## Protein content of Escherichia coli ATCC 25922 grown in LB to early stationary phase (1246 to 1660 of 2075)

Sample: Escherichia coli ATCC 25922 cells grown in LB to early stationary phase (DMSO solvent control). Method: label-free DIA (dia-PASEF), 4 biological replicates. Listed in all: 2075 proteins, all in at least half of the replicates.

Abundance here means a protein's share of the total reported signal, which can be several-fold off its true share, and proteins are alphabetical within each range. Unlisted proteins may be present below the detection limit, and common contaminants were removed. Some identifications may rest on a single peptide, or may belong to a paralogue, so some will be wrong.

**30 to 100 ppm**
- aas – Bifunctional protein Aas
- aceB – Malate synthase A
- acpS – Holo-[acyl-carrier-protein] synthase
- agaR – Putative aga operon transcriptional repressor
- aldB – Aldehyde dehydrogenase B
- alr – Alanine racemase, biosynthetic
- alsB – D-allose-binding periplasmic protein
- amiA – N-acetylmuramoyl-L-alanine amidase AmiA
- amiC – N-acetylmuramoyl-L-alanine amidase AmiC
- ampD – 1,6-anhydro-N-acetylmuramyl-L-alanine amidase AmpD
- ampE – Protein AmpE
- ansA – L-asparaginase 1
- apaG – Protein ApaG
- arcB – Aerobic respiration control sensor protein ArcB
- argD – Acetylornithine/succinyldiaminopimelate aminotransferase
- argI/argF – Ornithine carbamoyltransferase subunit I
- argP – HTH-type transcriptional regulator ArgP
- argR – Arginine repressor
- arnC – Undecaprenyl-phosphate 4-deoxy-4-formamido-L-arabinose transferase
- aroL – Shikimate kinase 2
- asmA – Protein AsmA
- avtA – Valine--pyruvate aminotransferase
- baeR – Transcriptional regulatory protein BaeR
- basR – Transcriptional regulatory protein BasR
- bcsZ – Endoglucanase
- bolA – DNA-binding transcriptional regulator BolA
- btsS – Sensor histidine kinase BtsS
- btuE – Thioredoxin/glutathione peroxidase BtuE
- cadC – Transcriptional activator CadC
- caiA – Crotonobetainyl-CoA reductase
- ccmE – Cytochrome c-type biogenesis protein CcmE
- ccmF – Cytochrome c-type biogenesis protein CcmF
- cdaR – Carbohydrate diacid regulator
- cdh – CDP-diacylglycerol pyrophosphatase
- cheW – Chemotaxis protein CheW
- cheY – Chemotaxis protein CheY
- cheZ – Protein phosphatase CheZ
- citD – Citrate lyase acyl carrier protein
- citT – Citrate/succinate antiporter
- clcA – H(+)/Cl(-) exchange transporter ClcA
- clsA – Cardiolipin synthase A
- cmoA – Carboxy-S-adenosyl-L-methionine synthase
- cmoM – tRNA 5-carboxymethoxyuridine methyltransferase
- coaA – Pantothenate kinase
- cobB – NAD-dependent protein deacylase
- corA – Magnesium transport protein CorA
- csgD – CsgBAC operon transcriptional regulatory protein
- cyaY – Iron-sulfur cluster assembly protein CyaY
- cysM – Cysteine synthase B
- cysZ – Sulfate transporter CysZ
- cytR – HTH-type transcriptional repressor CytR
- dacB – D-alanyl-D-alanine carboxypeptidase DacB
- ddlB – D-alanine--D-alanine ligase B
- dedD – Cell division protein DedD
- dgkA – Diacylglycerol kinase
- dgt – Deoxyguanosinetriphosphate triphosphohydrolase
- digH – Glycosyl hydrolase DigH
- djlA – Co-chaperone protein DjlA
- dlgD – 2,3-diketo-L-gulonate reductase
- dmsB – Anaerobic dimethyl sulfoxide reductase chain B
- dnaB – Replicative DNA helicase DnaB
- dnaC – Replicative helicase loader DnaC
- dnaE – DNA polymerase III subunit alpha
- dnaQ – DNA polymerase III subunit epsilon
- dnaX – DNA polymerase III subunit tau
- dppA – Dipeptide-binding protein
- dsdX – D-serine transporter DsdX
- dusC – tRNA-dihydrouridine(16) synthase
- dxr – 1-deoxy-D-xylulose 5-phosphate reductoisomerase
- ecpB – Probable fimbrial chaperone EcpB
- edd – Phosphogluconate dehydratase
- elaB – Protein ElaB
- elyC – Envelope biogenesis factor ElyC
- emtA – Endo-type membrane-bound lytic murein transglycosylase A
- entH – Proofreading thioesterase EntH
- envZ – Sensor histidine kinase EnvZ
- eutM – Bacterial microcompartment shell protein EutM
- exoX – Exodeoxyribonuclease 10
- exuT – Hexuronate transporter
- fadI – 3-ketoacyl-CoA thiolase FadI
- fadJ – Fatty acid oxidation complex subunit alpha
- fadL – Long-chain fatty acid transport protein
- fdoI – Formate dehydrogenase, cytochrome b556(fdo) subunit
- fecB – Fe(3+) dicitrate-binding periplasmic protein FecB
- fepB – Ferric enterobactin-binding periplasmic protein FepB
- fepC – Ferric enterobactin transport ATP-binding protein FepC
- fetA – Probable iron export ATP-binding protein FetA
- fhlA – Formate hydrogenlyase transcriptional activator FhlA
- fhuC – Iron(3+)-hydroxamate import ATP-binding protein FhuC
- fhuE – Hydroxamate siderophore receptor FhuE
- fimA – Type-1 fimbrial protein, A chain
- fkpB – FKBP-type 16 kDa peptidyl-prolyl cis-trans isomerase
- flgM – Negative regulator of flagellin synthesis
- fliN – Flagellar motor switch protein FliN
- frmR – Transcriptional repressor FrmR
- ftsL – Cell division protein FtsL
- ftsN – Cell division protein FtsN
- fumD – Fumarase D
- gadC – Glutamate/gamma-aminobutyrate antiporter
- galR – HTH-type transcriptional regulator GalR
- garP – Probable galactarate/D-glucarate transporter GarP
- gcvH – Glycine cleavage system H protein
- gcvR – Glycine cleavage system transcriptional repressor
- ggaR – HTH-type transcriptional regulator GgaR
- ghrA – Glyoxylate/hydroxypyruvate reductase A
- ghxP – Guanine/hypoxanthine permease GhxP
- glcC – Glc operon transcriptional activator
- glcD – Glycolate oxidase subunit GlcD
- glgS – Surface composition regulator
- glnD – Bifunctional uridylyltransferase/uridylyl-removing enzyme
- gloB – Hydroxyacylglutathione hydrolase GloB
- glpA – Anaerobic glycerol-3-phosphate dehydrogenase subunit A
- glpB – Anaerobic glycerol-3-phosphate dehydrogenase subunit B
- gltD – Glutamate synthase [NADPH] small chain
- gltJ – Glutamate/aspartate import permease protein GltJ
- gltK – Glutamate/aspartate import permease protein GltK
- gmhB – D-glycero-beta-D-manno-heptose-1,7-bisphosphate 7-phosphatase
- gpmB – Probable phosphoglycerate mutase GpmB
- gppA – Guanosine-5'-triphosphate,3'-diphosphate pyrophosphatase
- greB – Transcription elongation factor GreB
- gsiB – Glutathione-binding protein GsiB
- gsk – Guanosine-inosine kinase
- gudX – Glucarate dehydratase-related protein
- hcxB – Hydroxycarboxylate dehydrogenase B
- hemA – Glutamyl-tRNA reductase
- hemD – Uroporphyrinogen-III synthase
- hemG – Protoporphyrinogen IX dehydrogenase [quinone]
- hemN – Oxygen-independent coproporphyrinogen III oxidase
- hisI – Histidine biosynthesis bifunctional protein HisIE
- hrpA – ATP-dependent RNA helicase HrpA
- hxpA – Hexitol phosphatase A
- hybE – Hydrogenase-2 operon protein HybE
- hycF – Formate hydrogenlyase subunit 6
- hycG – Formate hydrogenlyase subunit 7
- hycH – Formate hydrogenlyase maturation protein HycH
- hycI – Hydrogenase 3 maturation protease
- hyfG – Hydrogenase-4 component G
- hypA – Hydrogenase maturation factor HypA
- hypF – Carbamoyltransferase HypF
- iaaA – Isoaspartyl peptidase
- ibpB – Small heat shock protein IbpB
- iclR – Transcriptional repressor IclR
- ilvA – L-threonine dehydratase biosynthetic IlvA
- ilvB – Acetolactate synthase isozyme 1 large subunit
- intF – Prophage integrase IntF
- iscX – Protein IscX
- ispF – 2-C-methyl-D-erythritol 2,4-cyclodiphosphate synthase
- ispU – Ditrans,polycis-undecaprenyl-diphosphate synthase ((2E,6E)-farnesyl-diphosphate specific)
- kbaZ – D-tagatose-1,6-bisphosphate aldolase subunit KbaZ
- kch – Voltage-gated potassium channel Kch
- lacI – Lactose operon repressor
- ldcA – Murein tetrapeptide carboxypeptidase
- letB – Lipophilic envelope-spanning tunnel protein B
- leuC – 3-isopropylmalate dehydratase large subunit
- lipB – Octanoyltransferase
- lolA – Outer-membrane lipoprotein carrier protein
- lolC – Lipoprotein-releasing system transmembrane protein LolC
- lolE – Lipoprotein-releasing system transmembrane protein LolE
- lptA – Lipopolysaccharide export system protein LptA
- lptG – Lipopolysaccharide export system permease protein LptG
- lpxC – UDP-3-O-acyl-N-acetylglucosamine deacetylase
- lpxM – Lipid A biosynthesis myristoyltransferase
- mak – Fructokinase
- malT – HTH-type transcriptional regulator MalT
- malY – Protein MalY
- menC – o-succinylbenzoate synthase
- menD – 2-succinyl-5-enolpyruvyl-6-hydroxy-3-cyclohexene-1-carboxylate synthase
- metE – 5-methyltetrahydropteroyltriglutamate--homocysteine methyltransferase
- mglC – Galactose/methyl galactoside import permease protein MglC
- miaA – tRNA dimethylallyltransferase
- mipA – MltA-interacting protein
- mlaE – Intermembrane phospholipid transport system permease protein MlaE
- mlaF – Intermembrane phospholipid transport system ATP-binding protein MlaF
- mltB – Membrane-bound lytic murein transglycosylase B
- mltG – Endolytic murein transglycosylase
- mobA – Molybdenum cofactor guanylyltransferase
- modF – ABC transporter ATP-binding protein ModF
- moeB – Molybdopterin-synthase adenylyltransferase
- mraZ – Transcriptional regulator MraZ
- mrdA – Peptidoglycan D,D-transpeptidase MrdA
- mrdB – Peptidoglycan glycosyltransferase MrdB
- mscK – Mechanosensitive channel MscK
- msrB – Peptide methionine sulfoxide reductase MsrB
- msrC – Free methionine-R-sulfoxide reductase
- mtgA – Biosynthetic peptidoglycan transglycosylase
- mutH – DNA mismatch repair protein MutH
- mutM – Formamidopyrimidine-DNA glycosylase
- nadR – Trifunctional NAD biosynthesis/regulator protein NadR
- nagZ – Beta-hexosaminidase
- nanK – N-acetylmannosamine kinase
- nanQ – N-acetylneuraminate anomerase NanQ
- nanR – HTH-type transcriptional repressor NanR
- napA – Periplasmic nitrate reductase
- nfi – Endonuclease V
- nikA – Nickel-binding periplasmic protein
- nnr – Bifunctional NAD(P)H-hydrate repair enzyme Nnr
- nrdG – Anaerobic ribonucleoside-triphosphate reductase-activating protein
- nudE – ADP compounds hydrolase NudE
- nudF – ADP-ribose pyrophosphatase
- nuoE – NADH-quinone oxidoreductase subunit E
- oppD – Oligopeptide transport ATP-binding protein OppD
- osmY – Osmotically-inducible protein Y
- pabA – Aminodeoxychorismate synthase component 2
- paeA – Polyamine export protein
- panE – 2-dehydropantoate 2-reductase
- panZ – PanD regulatory factor
- parE – DNA topoisomerase 4 subunit B
- pcm – Protein-L-isoaspartate O-methyltransferase
- pdeK – Probable cyclic di-GMP phosphodiesterase PdeK
- pdeN – Probable cyclic di-GMP phosphodiesterase PdeN
- pdhR – Pyruvate dehydrogenase complex repressor
- pdxA – 4-hydroxythreonine-4-phosphate dehydrogenase
- pgsA – CDP-diacylglycerol--glycerol-3-phosphate 3-phosphatidyltransferase
- phoA – Alkaline phosphatase
- pldA – Phospholipase A1
- plsC – 1-acyl-sn-glycerol-3-phosphate acyltransferase
- plsX – Phosphate acyltransferase
- pncC – Nicotinamide-nucleotide amidohydrolase PncC
- ppiC – Peptidyl-prolyl cis-trans isomerase C
- prmA – Ribosomal protein L11 methyltransferase
- proP – Proline/betaine transporter
- pspB – Phage shock protein B
- pspC – Phage shock protein C
- pspF – Psp operon transcriptional activator
- pstB – Phosphate import ATP-binding protein PstB
- ptsP – Phosphoenolpyruvate-dependent phosphotransferase system
- purK – N5-carboxyaminoimidazole ribonucleotide synthase
- pxpA – 5-oxoprolinase subunit A
- qmcA – Protein QmcA
- qorB – Quinone oxidoreductase 2
- queC – 7-cyano-7-deazaguanine synthase
- queE – 7-carboxy-7-deazaguanine synthase
- ravA – Regulatory ATPase RavA
- rbbA – Ribosome-associated ATPase
- rbn – Ribonuclease BN
- rbsA – Ribose import ATP-binding protein RbsA
- rbsR – Ribose operon repressor
- rclA – Probable pyridine nucleotide-disulfide oxidoreductase RclA
- recD – RecBCD enzyme subunit RecD
- recR – Recombination protein RecR
- rffH – Glucose-1-phosphate thymidylyltransferase 2
- rimP – Ribosome maturation factor RimP
- rlmF – Ribosomal RNA large subunit methyltransferase F
- rlmH – Ribosomal RNA large subunit methyltransferase H
- rlmN – Dual-specificity RNA methyltransferase RlmN
- rmuC – DNA recombination protein RmuC
- rna – Ribonuclease I
- rng – Ribonuclease G
- rnhA – Ribonuclease HI
- rnpA – Ribonuclease P protein component
- rpiR – HTH-type transcriptional regulator RpiR
- rpoN – RNA polymerase sigma-54 factor
- rseA – Anti-sigma-E factor RseA
- rseP – Regulator of sigma-E protease RseP
- rsmG – Ribosomal RNA small subunit methyltransferase G
- rsmI – Ribosomal RNA small subunit methyltransferase I
- rspA – Starvation-sensing protein RspA
- rspR – HTH-type transcriptional repressor RspR
- rsxC – Ion-translocating oxidoreductase complex subunit C
- ruvB – Holliday junction branch migration complex subunit RuvB
- sapA – Probable ABC transporter periplasmic-binding protein SapA
- sapF – Putrescine export system ATP-binding protein SapF
- satP – Succinate-acetate/proton symporter SatP
- secG – Protein-export membrane protein SecG
- selA – L-seryl-tRNA(Sec) selenium transferase
- sfsA – Sugar fermentation stimulation protein A
- sgcA – Putative phosphotransferase IIA component SgcA
- sgcB – Putative phosphotransferase enzyme IIB component SgcB
- slp – Outer membrane protein Slp
- sohB – Probable protease SohB
- solA – N-methyl-L-tryptophan oxidase
- speC – Constitutive ornithine decarboxylase
- spoT – Bifunctional (p)ppGpp synthase/hydrolase SpoT
- sppA – Protease 4
- srlB – PTS system glucitol/sorbitol-specific EIIA component
- sufS – Cysteine desulfurase
- surE – 5'/3'-nucleotidase SurE
- tag – DNA-3-methyladenine glycosylase 1
- talA – Transaldolase A
- tamA – Translocation and assembly module subunit TamA
- tatB – Sec-independent protein translocase protein TatB
- tcdA – tRNA threonylcarbamoyladenosine dehydratase
- tcyN – L-cystine transport system ATP-binding protein TcyN
- tdk – Thymidine kinase
- tesA – Thioesterase 1/protease 1/lysophospholipase L1
- thiB – Thiamine-binding periplasmic protein
- thiC – Phosphomethylpyrimidine synthase
- thiE – Thiamine-phosphate synthase
- thiG – Thiazole synthase
- thiQ – Thiamine import ATP-binding protein ThiQ
- thpR – RNA 2',3'-cyclic phosphodiesterase
- tolR – Tol-Pal system protein TolR
- torR – TorCAD operon transcriptional regulatory protein TorR
- treR – HTH-type transcriptional regulator TreR
- trhP – tRNA hydroxylation protein P
- trkA – Trk system potassium uptake protein TrkA
- trmL – tRNA (cytidine(34)-2'-O)-methyltransferase
- truA – tRNA pseudouridine synthase A
- trxC – Thioredoxin 2
- ttcA – tRNA-cytidine(32) 2-sulfurtransferase
- tusE – Sulfurtransferase TusE
- uacR – Putative uric acid sigma-54-dependent transcriptional regulator UacR
- ubiB – Probable protein kinase UbiB
- ubiF – 3-demethoxyubiquinol 3-hydroxylase
- ugpQ – Glycerophosphodiester phosphodiesterase, cytoplasmic
- uspD – Universal stress protein D
- uvrC – UvrABC system protein C
- waaA – 3-deoxy-D-manno-octulosonic acid transferase
- waaC – Lipopolysaccharide heptosyltransferase 1
- wecB – UDP-N-acetylglucosamine 2-epimerase
- wzzE – ECA polysaccharide chain length modulation protein
- xdhA – Putative xanthine dehydrogenase molybdenum-binding subunit XdhA
- xdhB – Putative xanthine dehydrogenase FAD-binding subunit XdhB
- xseB – Exodeoxyribonuclease 7 small subunit
- xylA – Xylose isomerase
- xylR – Xylose operon regulatory protein
- yacL – UPF0231 protein YacL
- yaeQ – Uncharacterized protein YaeQ
- yafD – UPF0294 protein YafD
- yafJ – Putative glutamine amidotransferase YafJ
- yagJ – Protein YagJ
- ybaL – Putative cation/proton antiporter YbaL
- ybbJ – Inner membrane protein YbbJ
- ybcL – UPF0098 protein YbcL
- ybfE – Uncharacterized protein YbfE
- ybfF – Esterase YbfF
- ybgI – GTP cyclohydrolase 1 type 2 homolog
- ybhA – Pyridoxal phosphate phosphatase YbhA
- ybhK – Putative gluconeogenesis factor
- ybjS – Uncharacterized protein YbjS
- ycbZ – Putative Lon protease homolog
- yccA – Modulator of FtsH protease YccA
- yccJ – Uncharacterized protein YccJ
- yccU – Uncharacterized protein YccU
- yceI – Protein YceI
- ycgL – Protein YcgL
- ychJ – UPF0225 protein YchJ
- yciH – Uncharacterized protein YciH
- yciT – Uncharacterized HTH-type transcriptional regulator YciT
- yciW – Uncharacterized protein YciW
- ycjF – UPF0283 membrane protein YcjF
- ycjW – Uncharacterized HTH-type transcriptional regulator YcjW
- ydcL – Uncharacterized lipoprotein YdcL
- ydeP – Protein YdeP
- ydhQ – Protein YdhQ
- ydhR – Putative monooxygenase YdhR
- ydhV – Uncharacterized oxidoreductase YdhV
- ydjY – Uncharacterized protein YdjY
- yeaE – Methylglyoxal reductase YeaE
- yebY – Uncharacterized protein YebY
- yecJ – Uncharacterized protein YecJ
- yecM – Protein YecM
- yefM – Antitoxin YefM
- yeiE – Uncharacterized HTH-type transcriptional regulator YeiE
- yeiG – S-formylglutathione hydrolase YeiG
- yejA – Uncharacterized protein YejA
- yejF – Uncharacterized ABC transporter ATP-binding protein YejF
- yfaY – NMN amidohydrolase-like protein YfaY
- yfbR – 5'-deoxynucleotidase YfbR
- yfbS – Uncharacterized transporter YfbS
- yfcC – Putative basic amino acid antiporter YfcC
- yffB – Protein YffB
- yfjD – UPF0053 inner membrane protein YfjD
- ygeA – Broad specificity amino-acid racemase YgeA
- ygeR – Uncharacterized lipoprotein YgeR
- ygfB – UPF0149 protein YgfB
- ygfX – Inner membrane protein YgfX
- yggU – UPF0235 protein YggU
- yggX – Probable Fe(2+)-trafficking protein
- yghU – Disulfide-bond oxidoreductase YghU
- ygiW – Protein YgiW
- ygjP – UTP pyrophosphatase
- yhdE – dTTP/UTP pyrophosphatase
- yheS – Probable ATP-binding protein YheS
- yhfZ – Uncharacterized protein YhfZ
- yhhA – Uncharacterized protein YhhA
- yhhJ – Inner membrane transport permease YhhJ
- yhhW – Quercetin 2,3-dioxygenase
- yibL – Uncharacterized protein YibL
- yicN – Uncharacterized protein YicN
- yidE – Putative transport protein YidE
- yidR – Uncharacterized protein YidR
- yieP – Uncharacterized HTH-type transcriptional regulator YieP
- yigA – Uncharacterized protein YigA
- yigB – 5-amino-6-(5-phospho-D-ribitylamino)uracil phosphatase YigB
- yigZ – IMPACT family member YigZ
- yiiQ – Uncharacterized protein YiiQ
- yiiS – UPF0381 protein YiiS
- yjaG – Uncharacterized protein YjaG
- yjbI – Putative protein YjbI
- yjbR – Uncharacterized protein YjbR
- yjcE – Uncharacterized Na(+)/H(+) exchanger YjcE
- yjdC – HTH-type transcriptional regulator YjdC
- ykgF – Uncharacterized electron transport protein YkgF
- ymgD – Uncharacterized protein YmgD
- ynaI – Low conductance mechanosensitive channel YnaI
- ynjB – Protein YnjB
- yobA – Protein YobA
- ypeA – Acetyltransferase YpeA
- ypfH – Esterase YpfH
- yqaB – Fructose-1-phosphate phosphatase YqaB
- yqcA – Flavodoxin YqcA
- yqeF – Probable acetyl-CoA acetyltransferase
- yqhA – UPF0114 protein YqhA
- yrdA – Protein YrdA
- yrfF – Putative membrane protein IgaA homolog
- ytfB – Cell division protein YtfB
- ytfJ – Uncharacterized protein YtfJ
- zapD – Cell division protein ZapD
- zapE – Cell division protein ZapE
- zipA – Cell division protein ZipA
- znuA – High-affinity zinc uptake system protein ZnuA

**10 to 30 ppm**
- cusR – Transcriptional regulatory protein CusR
- fadE – Acyl-coenzyme A dehydrogenase
- yaiI – UPF0178 protein YaiI